# LAMP2 – Lysosome-associated membrane glycoprotein 2 in Homo sapiens (entries 1 to 282 of 1129)

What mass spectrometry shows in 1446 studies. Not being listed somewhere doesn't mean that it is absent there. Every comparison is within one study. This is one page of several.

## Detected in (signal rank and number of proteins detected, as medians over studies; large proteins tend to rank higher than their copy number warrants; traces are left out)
lung endothelial cells — rank 44 of 8500 (1 study)
blood outgrowth endothelial cells — rank 45 of 8300 (1 study)
cardiac endothelial cells — rank 50 of 8400 (1 study)
kidney endothelial cells — rank 56 of 8500 (1 study)
liver endothelial cells — rank 64 of 8400 (1 study)
SK-MEL-2 cells — rank 64 of 8000 (1 study)
brain endothelial cells — rank 68 of 8500 (1 study)
gingival fibroblasts (Homo sapiens with Human alphaherpesvirus 1) — rank 69 of 5200 (1 study)
LGG275 astrocytoma cells — rank 87 of 5300 (1 study)
vertebra — rank 96 of 5700 (1 study)
glioma stem cells — rank 110 of 7000 (3 studies, 30 to 2500)
cholangiocytes — rank 130 of 7500 (1 study)
MNT-1 cells — rank 120 of 5800 (2 studies, 70 to 170)
pelvis — rank 120 of 5400 (1 study)
LPS141 cells — rank 160 of 8200 (1 study)
stem cell-derived islets — rank 130 of 4700 (1 study)
patient-derived tumoroids — rank 170 of 6600 (1 study)
feces — rank 59 of 610 (1 study)
municipal wastewater influent (microbial community with Homo sapiens) — rank 250 of 9000 (1 study)
blood neutrophils — rank 160 of 3800 (9 studies, middle half 150 to 310)
AMO-1 cells — rank 200 of 5300 (1 study)
ReN-derived astrocytes — rank 130 of 2300 (1 study)
vertebra bone marrow — rank 210 of 5400 (1 study)
U251 cells — rank 210 of 5400 (3 studies, 200 to 1400)
limbal epithelial stem cells — rank 190 of 4100 (1 study)
iPSC-derived endothelial cells — rank 250 of 6700 (1 study)
pelvis bone marrow — rank 230 of 5500 (1 study)
NCI-H660 cells — rank 320 of 9500 (1 study)
microglia — rank 300 of 7200 (1 study)
brown adipocytes — rank 190 of 3100 (1 study)
bone marrow — rank 220 of 3800 (2 studies, 100 to 340)
iPSC-derived microglia — rank 250 of 4800 (4 studies, 67 to 2600)
skull — rank 240 of 4200 (2 studies, 130 to 350)
cardiac microtissue — rank 210 of 3300 (1 study)
neutrophils — rank 210 of 3200 (3 studies, 210 to 500)
bile duct — rank 260 of 4600 (1 study)
CuFi-5 cells — rank 230 of 3700 (1 study)
3D bone model — rank 230 of 3300 (1 study)
HCT-15 cells — rank 300 of 5900 (2 studies, 160 to 450)
PEO1 cells — rank 320 of 6300 (1 study)
urine — rank 130 of 900 (13 studies, middle half 72 to 160)
bone marrow plasma cells — rank 260 of 3900 (1 study)
SK-HEP-1 cells — rank 260 of 3600 (1 study)
hepatocyte-like cells — rank 240 of 3300 (1 study)
glioblastoma stem cells — rank 230 of 2900 (2 studies, 140 to 330)
liver metastasis — rank 360 of 7000 (1 study)
monocyte-derived macrophages — rank 310 of 5000 (8 studies, middle half 150 to 430)
HEK293T cells (Homo sapiens with Severe acute respiratory syndrome coronavirus 2) — rank 320 of 5200 (1 study)
oral squamous cell carcinoma — rank 300 of 4600 (1 study)
brainstem — rank 290 of 4000 (1 study)
lung adenocarcinoma — rank 320 of 4800 (2 studies, 170 to 460)
JHOC-5 cells — rank 380 of 6900 (2 studies, 360 to 390)
CHP-212 cells — rank 200 of 1900 (1 study)
hepatic stellate cells — rank 380 of 6400 (1 study)
white blood cells — rank 220 of 2100 (2 studies, 200 to 240)
esophagus — rank 370 of 5800 (3 studies, 93 to 2800)
patient-derived glioblastoma cells — rank 310 of 4100 (1 study)
diffuse intrinsic pontine glioma cells — rank 280 of 3300 (1 study)
vertebral bone marrow — rank 140 of 760 (1 study)
gastric tumor tissue — rank 190 of 1500 (1 study)
Calu-3 cells (Homo sapiens with Severe acute respiratory syndrome coronavirus 2) — rank 430 of 7400 (3 studies, 180 to 1600)
pancreatic islets — rank 340 of 4700 (3 studies, 260 to 1600)
exocrine pancreas — rank 380 of 5800 (2 studies, 330 to 430)
metastatic pancreatic ductal adenocarcinoma tumor — rank 420 of 7000 (1 study)
leukemic stem/progenitor cells — rank 450 of 7800 (1 study)
prostate cancer organoids — rank 440 of 7100 (1 study)
CD8+ CAR-T cells — rank 420 of 6400 (1 study)
skull bone marrow — rank 350 of 4300 (1 study)
bone marrow stromal cells — rank 280 of 2800 (2 studies, 280 to 290)
BLM cells — rank 480 of 7700 (1 study)
KGN cells — rank 350 of 4100 (3 studies, 140 to 710)
MEG-01 cells — rank 470 of 7300 (2 studies, 330 to 610)
aortic endothelial cells — rank 440 of 6100 (2 studies, 53 to 820)
AML blasts — rank 430 of 5800 (2 studies, 170 to 680)
SK-MEL-147 cells — rank 500 of 8000 (1 study)
EGI-1 cells — rank 430 of 5800 (1 study)
MM6 cells — rank 440 of 5900 (1 study)
endothelial colony forming cells — rank 520 of 8300 (1 study)
MOLM-13 cells — rank 500 of 7600 (2 studies, 280 to 720)
BeWo b30 cells — rank 370 of 4000 (1 study)
A375R cells — rank 440 of 5600 (1 study)
melanoma — rank 500 of 7300 (3 studies, 220 to 2100)
HSC-6 cells — rank 340 of 3200 (1 study)
sweat — rank 180 of 920 (2 studies, 180 to 190)
NIH:OVCAR-3 cells — rank 420 of 4900 (1 study)
craniopharyngioma — rank 360 of 3600 (1 study)
dermal fibroblasts — rank 440 of 5300 (10 studies, middle half 210 to 630)
iPSC-derived midbrain dopaminergic neurons — rank 500 of 6800 (2 studies, 220 to 790)
CaOV3 cells — rank 440 of 5000 (1 study)
BE(2)-C cells — rank 540 of 7400 (1 study)
peripheral blood AML blasts — rank 470 of 5500 (1 study)
low-density neutrophils — rank 370 of 3200 (1 study)
kidney organoids — rank 400 of 3800 (2 studies, 310 to 490)
LNCaP cells — rank 460 of 5000 (8 studies, middle half 320 to 940)
SCC-25 cells — rank 370 of 3300 (1 study)
peripheral blood leukemia cells — rank 500 of 5600 (3 studies, 450 to 500)
umbilical vein endothelial cells — rank 500 of 5600 (4 studies, 230 to 780)
valve interstitial cells — rank 580 of 7600 (1 study)
tonsil — rank 470 of 5000 (1 study)
stool — rank 130 of 370 (1 study)
foreskin fibroblasts — rank 380 of 3000 (3 studies, 200 to 790)
NCI-H1975 cells — rank 520 of 5500 (2 studies, 160 to 880)
OMM2.5 cells — rank 410 of 3400 (1 study)
HFF-1 cells — rank 490 of 4700 (4 studies, 250 to 1100)
Mono-Mac-6 cells — rank 550 of 6000 (1 study)
testicular peritubular cells — rank 360 of 2600 (2 studies, 260 to 470)
AC16 cells — rank 580 of 6500 (2 studies, 230 to 920)
olfactory mucosa — rank 420 of 3300 (1 study)
motor cortex — rank 400 of 3000 (1 study)
tumor-associated macrophages — rank 490 of 4700 (2 studies, 380 to 610)
stratum corneum — rank 430 of 3500 (1 study)
trigeminal ganglion — rank 350 of 2300 (1 study)
OVSAHO cells — rank 510 of 5000 (1 study)
HUVEC — rank 570 of 6000 (7 studies, 59 to 1600)
iPSC-derived astrocytes — rank 610 of 6800 (4 studies, 19 to 950)
differentiated neurons — rank 420 of 3200 (1 study)
intracellular in epithelial cells (Pseudomonas aeruginosa with Homo sapiens) — rank 480 of 4200 (1 study)
HL-60 cells — rank 550 of 5400 (5 studies, 470 to 3100)
ML-2 cells — rank 570 of 5800 (1 study)
H441 cells — rank 660 of 7600 (3 studies, 200 to 710)
IGROV1 cells — rank 540 of 5200 (1 study)
SNU-387 cells — rank 600 of 6300 (2 studies, 410 to 800)
sputum — rank 330 of 1800 (3 studies, 130 to 440)
OPM-2 cells — rank 700 of 8100 (1 study)
epidermis of skin equivalent — rank 470 of 3700 (1 study)
brain microvascular endothelial cells — rank 550 of 5100 (4 studies, 290 to 640)
aortic smooth muscle cells — rank 560 of 5300 (1 study)
ME-1 cells — rank 600 of 5800 (1 study)
PL-21 cells — rank 600 of 5700 (1 study)
LX-2 cells — rank 680 of 7300 (2 studies, 500 to 860)
SK-MEL-28 cells — rank 670 of 7000 (2 studies, 600 to 740)
AGS cells — rank 580 of 5300 (3 studies, 380 to 830)
NB4 cells — rank 570 of 4900 (2 studies, 310 to 830)
N/TERT-1 keratinocytes — rank 680 of 6900 (1 study)
NCI-H23 cells — rank 610 of 5400 (2 studies, 550 to 660)
organotypic epidermis — rank 680 of 6700 (1 study)
circulating osteoprogenitor cells — rank 440 of 2900 (1 study)
retinal pigment epithelium — rank 700 of 7100 (1 study)
choroid plexus organoids — rank 670 of 6300 (1 study)
Calu-3 cells — rank 720 of 7400 (2 studies, 420 to 1000)
colorectal adenoma — rank 610 of 5200 (2 studies, 480 to 730)
LP-1 cells — rank 760 of 8100 (1 study)
feces (microbial community with Homo sapiens) — rank 240 of 820 (3 studies, 92 to 560)
epidermis — rank 390 of 2100 (4 studies, 180 to 580)
HGEK-16 gingival keratinocytes (Homo sapiens with Aggregatibacter actinomycetemcomitans) — rank 500 of 3300 (1 study)
KURAMOCHI cells — rank 620 of 5100 (1 study)
H4 cells — rank 620 of 5100 (1 study)
keratinocytes — rank 560 of 4200 (5 studies, 330 to 2300)
hair shaft — rank 180 of 440 (2 studies, 170 to 200)
coronary artery smooth muscle cells — rank 530 of 3600 (2 studies, 310 to 740)
Huh7 cells — rank 740 of 7000 (12 studies, middle half 540 to 1400)
bone marrow leukemic blasts — rank 410 of 2200 (1 study)
cerebral thrombus — rank 200 of 530 (1 study)
fibroblasts — rank 620 of 4700 (5 studies, 340 to 4200)
HFF-1 cells (Homo sapiens with Monkeypox virus) — rank 500 of 3000 (1 study)
ARPE-19 cells — rank 730 of 6600 (2 studies, 240 to 1200)
RD cells — rank 800 of 7700 (2 studies, 360 to 1200)
dermis — rank 460 of 2500 (2 studies, 86 to 830)
prostate — rank 630 of 4700 (2 studies, 180 to 1100)
macrophages — rank 550 of 3600 (2 studies, 21 to 1100)
mobilized peripheral blood CD34+ cells — rank 840 of 8300 (1 study)
BT-549 cells — rank 720 of 5900 (4 studies, 160 to 1800)
CD8+ T cell clones — rank 500 of 2800 (1 study)
monocyte-derived mature dendritic cells (Homo sapiens with Human alphaherpesvirus 1) — rank 590 of 3900 (1 study)
proximal tubular epithelial cells — rank 750 of 6400 (1 study)
SIG-M5 cells — rank 720 of 5800 (1 study)
Huh7 xenograft tumor (Homo sapiens with Mus musculus) — rank 630 of 4400 (1 study)
PLB-985 cells — rank 740 of 5900 (1 study)
astrocytes — rank 660 of 4800 (2 studies, 240 to 1100)
H1975 cells — rank 530 of 3000 (1 study)
PNT1A cells — rank 700 of 5300 (1 study)
skin fibroblasts — rank 620 of 4100 (7 studies, 130 to 2000)
temporal cortex — rank 670 of 4800 (2 studies, 660 to 680)
U937 cells — rank 710 of 5400 (6 studies, 300 to 2500)
143B cells — rank 660 of 4500 (1 study)
BT-474 cells — rank 760 of 6100 (3 studies, 430 to 2600)
myotubes — rank 590 of 3700 (2 studies, 570 to 620)
chorionic villi — rank 330 of 1100 (2 studies, 190 to 480)
MUTZ-3 cells — rank 640 of 4200 (1 study)
prostate cancer cells — rank 830 of 7100 (3 studies, 270 to 1100)
mature monocyte-derived dendritic cells (Homo sapiens with human herpesvirus 1) — rank 610 of 3800 (1 study)
cerebrospinal fluid — rank 280 of 780 (23 studies, middle half 200 to 370)
follicular fluid — rank 310 of 980 (1 study)
MDA-MB-415 cells — rank 630 of 4000 (1 study)
medulloblastoma tumor — rank 910 of 8300 (1 study)
GAMG cells — rank 840 of 7000 (2 studies, 470 to 1200)
primary hepatocytes — rank 740 of 5400 (2 studies, 500 to 980)
HEK293A cells — rank 660 of 4400 (1 study)
iPSC-derived macrophages — rank 680 of 4500 (4 studies, 440 to 1100)
MKL-1 cells (Homo sapiens with Merkel cell polyomavirus) — rank 640 of 3900 (1 study)
lung microvascular endothelial cells — rank 690 of 4600 (1 study)
ES-2 cells — rank 710 of 4800 (1 study)
NT2 cells — rank 800 of 6100 (2 studies, 770 to 840)
HT-29 cells — rank 940 of 8300 (4 studies, 710 to 2600)
aqueous humor — rank 290 of 780 (5 studies, 140 to 550)
T-ALL cells — rank 890 of 7500 (1 study)
HFF-1 cells (Homo sapiens with Human betaherpesvirus 5) — rank 740 of 5100 (1 study)
Ewing sarcoma cells — rank 890 of 7300 (1 study)
iPSC-derived astrocytes (Homo sapiens with JC polyomavirus) — rank 900 of 7600 (1 study)
VCaP cells — rank 820 of 6300 (2 studies, 360 to 1300)
surgical drain fluid — rank 430 of 1700 (1 study)
T24 cells — rank 840 of 6400 (2 studies, 690 to 990)
hTERT-BJ-5ta fibroblasts — rank 510 of 2300 (1 study)
THP-1 cells — rank 730 of 4600 (18 studies, middle half 510 to 1100)
induced hepatocytes — rank 820 of 5900 (1 study)
K562 cells — rank 830 of 6000 (20 studies, middle half 320 to 1400)
OVCAR-3 cells — rank 920 of 7300 (3 studies, 330 to 1200)
substantia nigra — rank 750 of 4800 (3 studies, 330 to 1200)
synovial fibroblasts — rank 690 of 4100 (2 studies, 540 to 850)
skeletal muscle fibers — rank 480 of 2000 (6 studies, 190 to 1300)
brain organoids (Homo sapiens with Oropouche virus) — rank 790 of 5200 (1 study)
mature monocyte-derived dendritic cells (Homo sapiens with human herpesvirus 2) — rank 680 of 3800 (1 study)
EOL-1 cells — rank 840 of 5900 (1 study)
epidermal keratinocytes — rank 590 of 2900 (3 studies, 470 to 700)
breast tumor — rank 660 of 3700 (8 studies, middle half 600 to 1100)
cardiac fibroblasts — rank 620 of 3200 (2 studies, 180 to 1100)
articular chondrocytes — rank 690 of 4000 (2 studies, 360 to 1000)
cortex-derived Silk-Ovarioids — rank 270 of 580 (1 study)
esophageal epithelium — rank 560 of 2500 (1 study)
bone marrow mesenchymal progenitor cells — rank 660 of 3500 (1 study)
OMM2.3 cells — rank 640 of 3300 (1 study)
SK-BR-3 cells — rank 840 of 5600 (3 studies, 380 to 2400)
bone marrow mesenchymal stromal cells — rank 780 of 4800 (2 studies, 420 to 1100)
AML cells — rank 860 of 5800 (4 studies, 69 to 2700)
parietal cortex — rank 690 of 3700 (1 study)
monocyte-derived mature dendritic cells — rank 710 of 3900 (1 study)
pancreatic stroma — rank 830 of 5300 (1 study)
induced neurons — rank 910 of 6400 (5 studies, 440 to 4000)
HGEK-16 gingival keratinocytes (Homo sapiens with Aggregatibacter aphrophilus) — rank 660 of 3300 (1 study)
skin — rank 640 of 3200 (10 studies, middle half 390 to 890)
HEL cells — rank 850 of 5500 (1 study)
SKM-1 cells — rank 890 of 6000 (1 study)
C3A cells — rank 670 of 3400 (1 study)
astrocytes (Homo sapiens with Human immunodeficiency virus 1 with Severe acute respiratory syndrome coronavirus 2) — rank 860 of 5600 (1 study)
MV4-11 cells — rank 920 of 6300 (6 studies, 510 to 1400)
blood plasma — rank 270 of 570 (16 studies, middle half 230 to 330)
rectal cancer — rank 730 of 4000 (1 study)
neural stem cells — rank 1100 of 8400 (2 studies, 430 to 1700)
BT-20 cells — rank 900 of 6000 (2 studies, 350 to 1400)
semen — rank 410 of 1300 (2 studies, 170 to 650)
IMR-90 cells — rank 1000 of 7500 (1 study)
OV231 cells — rank 990 of 7200 (1 study)
cultured adipocytes — rank 900 of 6000 (1 study)
HGEK-16 gingival keratinocytes (Homo sapiens with Aggregatibacter aphrophilus with Aggregatibacter actinomycetemcomitans) — rank 670 of 3300 (1 study)
H1299 cells — rank 1000 of 7300 (3 studies, 700 to 4300)
intracranial artery — rank 240 of 420 (1 study)
2102Ep cells — rank 670 of 3200 (1 study)
Huh-7 Lunet cells — rank 610 of 2700 (1 study)
prostate tumor orthograft (Homo sapiens with Mus musculus) — rank 640 of 3000 (1 study)
VL-17A cells — rank 940 of 6100 (1 study)
THP-1 macrophages — rank 830 of 4800 (9 studies, middle half 600 to 1100)
pancreatic stellate cells — rank 780 of 4200 (1 study)
leukocytes — rank 360 of 880 (1 study)
pancreatic cancer cells — rank 770 of 4000 (1 study)
hCMEC/D3 cells — rank 910 of 5500 (2 studies, 340 to 1500)
OCI-AML2 cells — rank 890 of 5200 (2 studies, 730 to 1000)
seminal plasma — rank 340 of 780 (1 study)
dentate gyrus — rank 860 of 4900 (1 study)
medulla-derived Silk-Ovarioids — rank 300 of 580 (1 study)
UMRC-2 cells — rank 610 of 2400 (1 study)
astrocytes (Homo sapiens with Severe acute respiratory syndrome coronavirus 2) — rank 930 of 5600 (1 study)
iPSC-derived myoblasts — rank 940 of 5700 (1 study)
MCF-7 cells — rank 810 of 4200 (32 studies, middle half 410 to 1700)
WI-38 cells — rank 630 of 2500 (1 study)
WM239A cells — rank 1100 of 7200 (1 study)
PC-3 cells — rank 1000 of 6400 (9 studies, middle half 570 to 1200)
colon goblet cells — rank 1000 of 6800 (1 study)
DKFZ-BT66 cells — rank 950 of 5700 (1 study)
medulla oblongata — rank 680 of 2900 (1 study)
SW480 cells — rank 1100 of 7900 (5 studies, 560 to 3300)
monocyte-derived mature dendritic cells (Homo sapiens with Human alphaherpesvirus 2) — rank 780 of 3900 (1 study)
22Rv1 cells — rank 900 of 5100 (6 studies, 440 to 1400)
bronchoalveolar lavage fluid — rank 560 of 2000 (3 studies, 460 to 820)
placenta barrier model — rank 1100 of 7000 (1 study)
LS1034 cells — rank 1100 of 7900 (1 study)
Kasumi-1 cells — rank 930 of 5200 (2 studies, 810 to 1100)
SK-OV-3 cells — rank 900 of 4800 (3 studies, 770 to 1700)
MDA-MB-436 cells — rank 530 of 1600 (1 study)
drain fluid — rank 500 of 1500 (1 study)
HMy2.C1R cells — rank 1200 of 7700 (1 study)
adipose-derived stem cells — rank 730 of 3100 (1 study)
HepG2 cells — rank 1000 of 6000 (20 studies, middle half 700 to 2000)